Cell-surface glycoproteins of human HFFF-TERT fibroblasts treated with non-targeting control siRNA (1 to 403 of 1209)

Telomerase-immortalised human foetal foreskin fibroblasts (HFFF-TERT) were transfected with a non-targeting control siRNA. Sialylated glycoproteins on the intact cell surface were then mildly oxidised with periodate, tagged with aminooxy-biotin and captured on streptavidin beads. These cells are the baseline for a study of LMAN2L, an ER-resident mannose-binding lectin that is thought to help carry glycoproteins out of the ER. LMAN2L is degraded by the cytomegalovirus protein pUS2 through the host E3 ligase TRC8.

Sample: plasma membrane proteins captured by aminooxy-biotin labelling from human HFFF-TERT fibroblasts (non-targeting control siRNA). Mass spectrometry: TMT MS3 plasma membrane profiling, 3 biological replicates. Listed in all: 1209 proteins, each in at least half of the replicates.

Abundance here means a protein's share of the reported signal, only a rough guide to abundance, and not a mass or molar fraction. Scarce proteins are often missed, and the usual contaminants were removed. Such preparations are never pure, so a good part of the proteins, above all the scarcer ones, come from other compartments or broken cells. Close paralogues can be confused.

Collagen alpha-3(VI) chain (COL6A3): 1.8%; Chondroitin sulfate proteoglycan 4 (CSPG4): 1.7%; Aminopeptidase N (ANPEP): 1.7%; Prolow-density lipoprotein receptor-related protein 1 (LRP1): 1.6%; Integrin beta-1 (ITGB1): 1.6%; CD166 antigen (ALCAM): 1.4%; Neuroblast differentiation-associated protein AHNAK (AHNAK): 1.4%; CD44 antigen (CD44): 1.3%; Integrin alpha-V (ITGAV): 1.2%; Transferrin receptor protein 1 (TFRC): 1.1%; Platelet-derived growth factor receptor beta (PDGFRB): 1.1%; Integrin alpha-1 (ITGA1): 0.96%; Neuropilin-1 (NRP1): 0.93%; Inactive tyrosine-protein kinase 7 (PTK7): 0.9%; Epidermal growth factor receptor (EGFR): 0.88%; Matrix-remodeling-associated protein 5 (MXRA5): 0.78%; Platelet-derived growth factor receptor alpha (PDGFRA): 0.78%; Amino acid transporter heavy chain SLC3A2 (SLC3A2): 0.72%.
Endothelin-converting enzyme 1 (ECE1): 0.7%; Integrin alpha-2 (ITGA2): 0.69%; Filamin-A (FLNA): 0.69%; Plexin-B2 (PLXNB2): 0.68%; Thrombospondin-1 (THBS1): 0.67%; Myosin-9 (MYH9): 0.67%; Fibulin-2 (FBLN2): 0.66%; Integrin alpha-5 (ITGA5): 0.65%; Cell surface glycoprotein MUC18 (MCAM): 0.62%; Integrin alpha-3 (ITGA3): 0.61%; Dipeptidyl peptidase 4 (DPP4): 0.57%; Plexin-A1 (PLXNA1): 0.56%; Plectin (PLEC): 0.53%; Receptor-type tyrosine-protein phosphatase gamma (PTPRG): 0.52%; Basigin (BSG): 0.52%; Neural cell adhesion molecule L1 (L1CAM): 0.52%; Integrin alpha-4 (ITGA4): 0.52%; C-type mannose receptor 2 (MRC2): 0.51%.
Intercellular adhesion molecule 1 (ICAM1): 0.5%; Discoidin domain-containing receptor 2 (DDR2): 0.49%; Endoglin (ENG): 0.48%; Vasorin (VASN): 0.47%; Cation-independent mannose-6-phosphate receptor (IGF2R): 0.45%; Myoferlin (MYOF): 0.45%; Plexin-D1 (PLXND1): 0.45%; Thyrotropin-releasing hormone-degrading ectoenzyme (TRHDE): 0.43%; Annexin A2 (ANXA2): 0.42%; Integrin alpha-6 (ITGA6): 0.41%; Multidrug resistance-associated protein 1 (ABCC1): 0.4%; Sodium/potassium-transporting ATPase subunit alpha-1 (ATP1A1): 0.38%; Protocadherin-16 (DCHS1): 0.37%; Ectonucleotide pyrophosphatase/phosphodiesterase family member 1 (ENPP1): 0.37%; Roundabout homolog 2 (ROBO2): 0.37%; CD109 antigen (CD109): 0.37%; Integrin alpha-11 (ITGA11): 0.37%; Neprilysin (MME): 0.37%.
Receptor-type tyrosine-protein phosphatase mu (PTPRM): 0.36%; Inactive tyrosine-protein kinase transmembrane receptor ROR1 (ROR1): 0.36%; Receptor-type tyrosine-protein phosphatase alpha (PTPRA): 0.35%; Interleukin-6 receptor subunit beta (IL6ST): 0.34%; ATP-binding cassette sub-family C member 4 (ABCC4): 0.32%; Ephrin type-A receptor 2 (EPHA2): 0.32%; Endosialin (CD248): 0.32%; Fibronectin (FN1): 0.31%; Leucine-rich repeat-containing protein 15 (LRRC15): 0.31%; HLA class I histocompatibility antigen, A alpha chain (HLA-A): 0.31%; Anoctamin-6 (ANO6): 0.31%; Membrane cofactor protein (CD46): 0.3%; Tyrosine-protein kinase receptor UFO (AXL): 0.3%; Neuroplastin (NPTN): 0.29%; Nectin-3 (NECTIN3): 0.29%; Cell surface hyaluronidase CEMIP2 (CEMIP2): 0.28%; Prolyl endopeptidase FAP (FAP): 0.27%; Fibulin-1 (FBLN1): 0.27%.
Adhesion G protein-coupled receptor E5 (ADGRE5): 0.27%; Tubulin alpha-1B chain (TUBA1B): 0.27%; Slit homolog 2 protein (SLIT2): 0.25%; Adenylate cyclase type 9 (ADCY9): 0.25%; Talin-1 (TLN1): 0.25%; Discoidin, CUB and LCCL domain-containing protein 1 (DCBLD1): 0.25%; Receptor-type tyrosine-protein phosphatase F (PTPRF): 0.24%; Choline transporter-like protein 2 (SLC44A2): 0.24%; Filamin-C (FLNC): 0.24%; Sodium/potassium-transporting ATPase subunit beta-1 (ATP1B1): 0.24%; Integrin beta-3 (ITGB3): 0.23%; Dystroglycan 1 (DAG1): 0.23%; Neutral amino acid transporter B(0) (SLC1A5): 0.23%; Matrix metalloproteinase-14 (MMP14): 0.23%; Ephrin type-B receptor 2 (EPHB2): 0.22%; Actin, alpha cardiac muscle 1 (ACTC1): 0.22%; Collagen alpha-1(VI) chain (COL6A1): 0.22%; Putative elongation factor 1-alpha-like 3 (EEF1A1P5): 0.22%.
Fatty acid synthase (FASN): 0.22%; Matrix remodeling-associated protein 8 (MXRA8): 0.22%; Kin of IRRE-like protein 1 (KIRREL1): 0.22%; Transmembrane protein 119 (TMEM119): 0.22%; Receptor-type tyrosine-protein phosphatase S (PTPRS): 0.22%; Secreted frizzled-related protein 1 (SFRP1): 0.21%; Cadherin-2 (CDH2): 0.21%; Plasma membrane calcium-transporting ATPase 4 (ATP2B4): 0.21%; Receptor tyrosine-protein kinase erbB-2 (ERBB2): 0.21%; Tenascin (TNC): 0.21%; Neurogenic locus notch homolog protein 2 (NOTCH2): 0.21%; Teneurin-3 (TENM3): 0.21%; Endoplasmic reticulum chaperone BiP (HSPA5): 0.21%; Latent-transforming growth factor beta-binding protein 1 (LTBP1): 0.2%; Sodium/hydrogen exchanger 1 (SLC9A1): 0.2%; Roundabout homolog 1 (ROBO1): 0.2%; Basal cell adhesion molecule (BCAM): 0.19%; Integrin beta-5 (ITGB5): 0.19%.
Sodium/potassium-transporting ATPase subunit beta-3 (ATP1B3): 0.19%; Hepatocyte growth factor receptor (MET): 0.19%; Trophoblast glycoprotein (TPBG): 0.19%; Sushi domain-containing protein 5 (SUSD5): 0.19%; Vascular endothelial growth factor receptor 1 (FLT1): 0.19%; Pyruvate kinase PKM (PKM): 0.18%; Collagen alpha-2(VI) chain (COL6A2): 0.18%; Glia-derived nexin (SERPINE2): 0.18%; Plexin-A2 (PLXNA2): 0.17%; Amyloid-beta precursor protein (APP): 0.17%; Sodium bicarbonate cotransporter 3 (SLC4A7): 0.17%; Ephrin type-B receptor 3 (EPHB3): 0.17%; Ephrin type-B receptor 4 (EPHB4): 0.17%; Cadherin-11 (CDH11): 0.16%; Ribosome-binding protein 1 (RRBP1): 0.16%; Tumor necrosis factor receptor superfamily member 11B (TNFRSF11B): 0.16%; Fibroblast growth factor receptor 1 (FGFR1): 0.16%; Tyrosine-protein kinase JAK1 (JAK1): 0.16%.
Discoidin, CUB and LCCL domain-containing protein 2 (DCBLD2): 0.16%; Receptor-type tyrosine-protein phosphatase eta (PTPRJ): 0.16%; Nectin-2 (NECTIN2): 0.16%; Neurofascin (NFASC): 0.16%; Tubulin beta-3 chain (TUBB3): 0.16%; CD276 antigen (CD276): 0.16%; Netrin receptor UNC5B (UNC5B): 0.15%; Zinc transporter ZIP10 (SLC39A10): 0.15%; Solute carrier family 12 member 6 (SLC12A6): 0.15%; Collagen alpha-2(I) chain (COL1A2): 0.15%; Immunoglobulin superfamily DCC subclass member 4 (IGDCC4): 0.15%; EMILIN-1 (EMILIN1): 0.15%; Protein jagged-1 (JAG1): 0.15%; Microtubule-associated protein 4 (MAP4): 0.15%; Layilin (LAYN): 0.15%; Utrophin (UTRN): 0.15%; Serpin H1 (SERPINH1): 0.15%; Protocadherin-18 (PCDH18): 0.15%.
Platelet endothelial aggregation receptor 1 (PEAR1): 0.15%; Plasma membrane calcium-transporting ATPase 1 (ATP2B1): 0.14%; Stalled ribosome sensor GCN1 (GCN1): 0.14%; Heat shock protein HSP 90-alpha (HSP90AA1): 0.14%; Polyubiquitin-C (UBC): 0.14%; Solute carrier family 12 member 2 (SLC12A2): 0.14%; CD63 antigen (CD63): 0.14%; Protocadherin Fat 1 (FAT1): 0.14%; Disintegrin and metalloproteinase domain-containing protein 9 (ADAM9): 0.14%; Laminin subunit beta-1 (LAMB1): 0.13%; Tumor necrosis factor receptor superfamily member 6 (FAS): 0.13%; Proton-coupled zinc antiporter SLC30A1 (SLC30A1): 0.13%; Solute carrier family 2, facilitated glucose transporter member 3 (SLC2A3): 0.13%; Peptidyl-prolyl cis-trans isomerase A (PPIA): 0.13%; Laminin subunit gamma-1 (LAMC1): 0.13%; Receptor-type tyrosine-protein phosphatase kappa (PTPRK): 0.13%; Elongation factor 2 (EEF2): 0.13%; Collagen alpha-1(I) chain (COL1A1): 0.13%.
Catenin alpha-1 (CTNNA1): 0.13%; Phospholipid-transporting ATPase ABCA1 (ABCA1): 0.12%; Intercellular adhesion molecule 5 (ICAM5): 0.12%; Tyrosine-protein phosphatase non-receptor type substrate 1 (SIRPA): 0.12%; Plexin-A3 (PLXNA3): 0.12%; Neuropilin-2 (NRP2): 0.12%; Alpha-enolase (ENO1): 0.12%; Anthrax toxin receptor 1 (ANTXR1): 0.12%; CUB and sushi domain-containing protein 2 (CSMD2): 0.12%; Nidogen-2 (NID2): 0.12%; Protein Wnt-5a (WNT5A): 0.12%; Podocalyxin (PODXL): 0.12%; Transmembrane glycoprotein NMB (GPNMB): 0.12%; Carboxypeptidase D (CPD): 0.12%; Galectin-1 (LGALS1): 0.12%; Cadherin-13 (CDH13): 0.12%; Frizzled-1 (FZD1): 0.12%; Frizzled-7 (FZD7): 0.12%.
Coiled-coil domain-containing protein 80 (CCDC80): 0.12%; Sodium- and chloride-dependent taurine transporter (SLC6A6): 0.11%; Inactive carboxypeptidase-like protein X2 (CPXM2): 0.11%; CD99 antigen (CD99): 0.11%; Lysophosphatidic acid receptor 1 (LPAR1): 0.11%; Dolichyl-diphosphooligosaccharide--protein glycosyltransferase subunit 1 (RPN1): 0.11%; Fibrillin-1 (FBN1): 0.11%; Protocadherin gamma-C3 (PCDHGC3): 0.11%; E3 ubiquitin-protein ligase UBR4 (UBR4): 0.11%; Anion exchange protein 2 (SLC4A2): 0.11%; Leukocyte surface antigen CD47 (CD47): 0.11%; Interleukin-1 receptor accessory protein (IL1RAP): 0.11%; Microtubule-associated protein 1B (MAP1B): 0.11%; Cadherin-6 (CDH6): 0.11%; Mast/stem cell growth factor receptor Kit (KIT): 0.11%; Angiotensin-converting enzyme (ACE): 0.11%; Heat shock cognate 71 kDa protein (HSPA8): 0.11%; TGF-beta receptor type-2 (TGFBR2): 0.1%.
Guanine nucleotide-binding protein G(i) subunit alpha-2 (GNAI2): 0.1%; High affinity cationic amino acid transporter 1 (SLC7A1): 0.1%; Neuroligin-1 (NLGN1): 0.1%; Voltage-dependent calcium channel subunit alpha-2/delta-1 (CACNA2D1): 0.1%; Thy-1 membrane glycoprotein (THY1): 0.1%; Protein kinase C alpha type (PRKCA): 0.1%; Insulin-like growth factor 1 receptor (IGF1R): 0.1%; Solute carrier family 2, facilitated glucose transporter member 1 (SLC2A1): 0.1%; CD82 antigen (CD82): 0.1%; Adhesion G protein-coupled receptor A2 (ADGRA2): 0.1%; Attractin (ATRN): 0.1%; Adenosine deaminase (ADA): 0.1%; Leucyl-cystinyl aminopeptidase (LNPEP): 0.1%; Ras-related C3 botulinum toxin substrate 1 (RAC1): 0.099%; Peroxidasin homolog (PXDN): 0.098%; Anthrax toxin receptor 2 (ANTXR2): 0.097%; Protein Niban 2 (NIBAN2): 0.097%; Bone morphogenetic protein receptor type-2 (BMPR2): 0.097%.
Endoplasmin (HSP90B1): 0.096%; High affinity copper uptake protein 1 (SLC31A1): 0.096%; Disintegrin and metalloproteinase domain-containing protein 17 (ADAM17): 0.093%; HLA class I histocompatibility antigen, B alpha chain (HLA-B): 0.093%; Secretory phospholipase A2 receptor (PLA2R1): 0.092%; Integrin alpha-8 (ITGA8): 0.092%; DBH-like monooxygenase protein 1 (MOXD1): 0.092%; Transmembrane protein 132A (TMEM132A): 0.092%; Poliovirus receptor (PVR): 0.091%; B2 bradykinin receptor (BDKRB2): 0.09%; Dedicator of cytokinesis protein 10 (DOCK10): 0.09%; Reversion-inducing cysteine-rich protein with Kazal motifs (RECK): 0.089%; Calreticulin (CALR): 0.089%; Desmoplakin (DSP): 0.089%; Oncostatin-M-specific receptor subunit beta (OSMR): 0.088%; G-protein coupled receptor 176 (GPR176): 0.088%; Serine/threonine-protein kinase 10 (STK10): 0.088%; Insulin receptor (INSR): 0.088%.
Frizzled-6 (FZD6): 0.088%; Coatomer subunit alpha (COPA): 0.087%; Sarcoplasmic/endoplasmic reticulum calcium ATPase 2 (ATP2A2): 0.087%; Myelin protein zero-like protein 1 (MPZL1): 0.087%; CXADR-like membrane protein (CLMP): 0.087%; Rho-associated protein kinase 1 (ROCK1): 0.086%; Cullin-associated NEDD8-dissociated protein 1 (CAND1): 0.086%; Importin-5 (IPO5): 0.086%; Frizzled-2 (FZD2): 0.085%; Protein FAM234A (FAM234A): 0.085%; Pannexin-1 (PANX1): 0.084%; Pro-neuregulin-1, membrane-bound isoform (NRG1): 0.084%; Volume-regulated anion channel subunit LRRC8D (LRRC8D): 0.084%; Protein HEG homolog 1 (HEG1): 0.083%; Zinc finger CCCH-type antiviral protein 1 (ZC3HAV1): 0.083%; Importin subunit beta-1 (KPNB1): 0.082%; Protein Niban 1 (NIBAN1): 0.082%; Macrophage colony-stimulating factor 1 (CSF1): 0.082%.
1-phosphatidylinositol 4,5-bisphosphate phosphodiesterase beta-3 (PLCB3): 0.082%; Protocadherin Fat 4 (FAT4): 0.081%; ATP-dependent 6-phosphofructokinase, platelet type (PFKP): 0.08%; Piezo-type mechanosensitive ion channel component 1 (PIEZO1): 0.079%; Atrial natriuretic peptide receptor 2 (NPR2): 0.079%; Solute carrier family 12 member 4 (SLC12A4): 0.079%; Low-density lipoprotein receptor (LDLR): 0.078%; LIM and SH3 domain protein 1 (LASP1): 0.078%; Annexin A6 (ANXA6): 0.078%; Copine-3 (CPNE3): 0.078%; Ras GTPase-activating-like protein IQGAP1 (IQGAP1): 0.076%; Lysosome-associated membrane glycoprotein 1 (LAMP1): 0.076%; CD151 antigen (CD151): 0.075%; Metal cation symporter ZIP14 (SLC39A14): 0.075%; Alpha-actinin-1 (ACTN1): 0.074%; T-complex protein 1 subunit eta (CCT7): 0.074%; ATP-binding cassette sub-family C member 3 (ABCC3): 0.074%; Four and a half LIM domains protein 1 (FHL1): 0.074%.
Vigilin (HDLBP): 0.074%; Immunoglobulin superfamily member 8 (IGSF8): 0.074%; Protein disulfide-isomerase (P4HB): 0.074%; Raftlin (RFTN1): 0.074%; Tubulin beta-4B chain (TUBB4B): 0.073%; CD99 antigen-like protein 2 (CD99L2): 0.073%; Ephrin type-A receptor 4 (EPHA4): 0.073%; Sodium/calcium exchanger 1 (SLC8A1): 0.073%; Small ribosomal subunit protein uS3 (RPS3): 0.073%; Teneurin-2 (TENM2): 0.073%; Transketolase (TKT): 0.073%; ATP-binding cassette sub-family C member 5 (ABCC5): 0.072%; 14-3-3 protein epsilon (YWHAE): 0.072%; Laminin subunit alpha-4 (LAMA4): 0.071%; Muscarinic acetylcholine receptor M2 (CHRM2): 0.071%; Cytoplasmic FMR1-interacting protein 1 (CYFIP1): 0.071%; SH3 domain-binding protein 4 (SH3BP4): 0.071%; Trans-Golgi network integral membrane protein 2 (TGOLN2): 0.071%.
Syntaxin-binding protein 3 (STXBP3): 0.071%; Myosin-10 (MYH10): 0.07%; Guanine nucleotide-binding protein G(s) subunit alpha isoforms XLas (GNAS): 0.07%; Vinculin (VCL): 0.069%; Protocadherin gamma-A10 (PCDHGA10): 0.069%; Na(+)/H(+) exchange regulatory cofactor NHE-RF2 (NHERF2): 0.068%; Voltage-dependent calcium channel beta subunit-associated regulatory protein (CBARP): 0.068%; Neuroligin-2 (NLGN2): 0.068%; Tissue factor (F3): 0.067%; Glypican-1 (GPC1): 0.067%; Multifunctional protein CAD (CAD): 0.067%; 5'-nucleotidase (NT5E): 0.066%; Large neutral amino acids transporter small subunit 1 (SLC7A5): 0.066%; Na(+)/H(+) exchange regulatory cofactor NHE-RF1 (NHERF1): 0.066%; Ras-related protein Rap-1A (RAP1A): 0.066%; Neutral amino acid transporter A (SLC1A4): 0.066%; Myristoylated alanine-rich C-kinase substrate (MARCKS): 0.065%; Ubiquitin-like modifier-activating enzyme 1 (UBA1): 0.065%.
Catenin delta-1 (CTNND1): 0.064%; Neural cell adhesion molecule 2 (NCAM2): 0.064%; Interferon alpha/beta receptor 1 (IFNAR1): 0.064%; Cationic amino acid transporter 2 (SLC7A2): 0.064%; ADP/ATP translocase 2 (SLC25A5): 0.064%; Two pore channel protein 1 (TPCN1): 0.064%; Junctional adhesion molecule C (JAM3): 0.063%; Glycophorin-C (GYPC): 0.063%; Sulfate transporter (SLC26A2): 0.063%; Disintegrin and metalloproteinase domain-containing protein 10 (ADAM10): 0.062%; Seizure 6-like protein 2 (SEZ6L2): 0.061%; ATP-citrate synthase (ACLY): 0.061%; Neogenin (NEO1): 0.061%; Propionyl-CoA carboxylase beta chain, mitochondrial (PCCB): 0.06%; Cell adhesion molecule-related/down-regulated by oncogenes (CDON): 0.059%; Proline-rich transmembrane protein 3 (PRRT3): 0.059%; Trifunctional enzyme subunit alpha, mitochondrial (HADHA): 0.059%; Semaphorin-5A (SEMA5A): 0.059%.
Angiopoietin-1 (ANGPT1): 0.059%; Cytoskeleton-associated protein 5 (CKAP5): 0.059%; Low-density lipoprotein receptor-related protein 6 (LRP6): 0.059%; Bifunctional glutamate/proline--tRNA ligase (EPRS1): 0.058%; Exportin-2 (CSE1L): 0.058%; Glyceraldehyde-3-phosphate dehydrogenase (GAPDH): 0.058%; 14-3-3 protein zeta/delta (YWHAZ): 0.058%; Actin, cytoplasmic 1 (ACTB): 0.058%; Hypoxia up-regulated protein 1 (HYOU1): 0.058%; Histamine H1 receptor (HRH1): 0.057%; Stress-70 protein, mitochondrial (HSPA9): 0.057%; Zinc transporter ZIP6 (SLC39A6): 0.057%; Endothelial protein C receptor (PROCR): 0.057%; Monocarboxylate transporter 4 (SLC16A3): 0.057%; Cysteine-rich motor neuron 1 protein (CRIM1): 0.057%; Polyamine-transporting ATPase 13A3 (ATP13A3): 0.057%; Serine incorporator 3 (SERINC3): 0.057%; Fermitin family homolog 2 (FERMT2): 0.057%.
Talin-2 (TLN2): 0.056%; Collagen alpha-1(V) chain (COL5A1): 0.056%; ADP/ATP translocase 1 (SLC25A4): 0.056%; Unconventional myosin-Ic (MYO1C): 0.055%; CCN family member 1 (CCN1): 0.055%; 14-3-3 protein gamma (YWHAG): 0.055%; Urokinase-type plasminogen activator (PLAU): 0.055%; Coatomer subunit gamma-1 (COPG1): 0.054%; Cofilin-1 (CFL1): 0.054%; Glutathione hydrolase 1 proenzyme (GGT1): 0.053%; Butyrophilin subfamily 2 member A1 (BTN2A1): 0.053%; Sodium-dependent multivitamin transporter (SLC5A6): 0.053%; Pleiotrophin (PTN): 0.053%; Solute carrier family 25 member 3 (SLC25A3): 0.053%; Nicastrin (NCSTN): 0.053%; C-1-tetrahydrofolate synthase, cytoplasmic (MTHFD1): 0.053%; Epithelial discoidin domain-containing receptor 1 (DDR1): 0.053%; Sodium/myo-inositol cotransporter (SLC5A3): 0.053%.
Synaptophysin-like protein 1 (SYPL1): 0.052%; Synaptic vesicle glycoprotein 2A (SV2A): 0.052%; Collectin-12 (COLEC12): 0.052%; Vimentin (VIM): 0.052%; Coatomer subunit beta (COPB1): 0.052%; V-type immunoglobulin domain-containing suppressor of T-cell activation (VSIR): 0.052%; Adipocyte enhancer-binding protein 1 (AEBP1): 0.052%; CD59 glycoprotein (CD59): 0.051%; Procollagen C-endopeptidase enhancer 1 (PCOLCE): 0.051%; Plasminogen activator inhibitor 1 (SERPINE1): 0.051%; Ras-related protein Rab-34 (RAB34): 0.051%; Unconventional myosin-Ib (MYO1B): 0.051%; Protocadherin gamma-B4 (PCDHGB4): 0.051%; Guanine nucleotide-binding protein subunit alpha-13 (GNA13): 0.05%; Guanine nucleotide-binding protein G(I)/G(S)/G(T) subunit beta-2 (GNB2): 0.05%; Protein disulfide-isomerase A3 (PDIA3): 0.05%; Leukemia inhibitory factor receptor (LIFR): 0.05%; Syndecan-1 (SDC1): 0.05%.
Clathrin heavy chain 1 (CLTC): 0.05%; Scavenger receptor class F member 2 (SCARF2): 0.05%; UL16-binding protein 3 (ULBP3): 0.05%; Heat shock protein 105 kDa (HSPH1): 0.049%; Uveal autoantigen with coiled-coil domains and ankyrin repeats (UACA): 0.049%; Leucine-rich repeats and immunoglobulin-like domains protein 1 (LRIG1): 0.049%; 14-3-3 protein theta (YWHAQ): 0.049%; LIM and senescent cell antigen-like-containing domain protein 1 (LIMS1): 0.049%; Transforming growth factor beta receptor type 3 (TGFBR3): 0.048%; Catenin beta-1 (CTNNB1): 0.048%; Small cell adhesion glycoprotein (SMAGP): 0.048%; Collagen alpha-1(III) chain (COL3A1): 0.048%; Serine/threonine-protein kinase N2 (PKN2): 0.048%; Interleukin-17 receptor A (IL17RA): 0.047%; Aspartyl/asparaginyl beta-hydroxylase (ASPH): 0.047%; Exportin-1 (XPO1): 0.047%; Large ribosomal subunit protein uL14 (RPL23): 0.047%; Myosin-11 (MYH11): 0.047%.
Tubulin beta-6 chain (TUBB6): 0.047%; Transmembrane protein 154 (TMEM154): 0.047%; Ephrin type-A receptor 5 (EPHA5): 0.047%; Rho guanine nucleotide exchange factor 2 (ARHGEF2): 0.047%; Transportin-1 (TNPO1): 0.047%; D-3-phosphoglycerate dehydrogenase (PHGDH): 0.047%; Complement decay-accelerating factor (CD55): 0.046%.

The most strongly captured proteins are what a fibroblast surface should show: integrin beta-1 with several alpha partners (alpha-V and alpha-1 to alpha-5), growth factor receptors (PDGFRB, PDGFRA, EGFR), transferrin receptor, CD44, and matrix-associated molecules such as collagen VI alpha-3 and CSPG4. Because the method selects glycosylated proteins reachable from outside the cell, ranks reflect labelling and capture efficiency as well as abundance. Some membrane-linked cytoskeletal proteins, including filamin-A, AHNAK, plectin and myosin-9, co-purify with the surface fraction. Values are each protein's share of the total captured signal, not absolute amounts. The three replicates are repeat transfections of a single immortalised fibroblast line from one donor.